**Adenosine 5'-monophosphoramidase HINT3 (Dmel\CG15362) in Drosophila melanogaster**

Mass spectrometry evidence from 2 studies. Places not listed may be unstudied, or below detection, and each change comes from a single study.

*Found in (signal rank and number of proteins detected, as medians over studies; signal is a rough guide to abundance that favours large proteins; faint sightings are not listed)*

larva; no. 1000 of 5000 (1 study)
prepupa; no. 1900 of 6900 (1 study)
testis; no. 3500 of 5700 (1 study)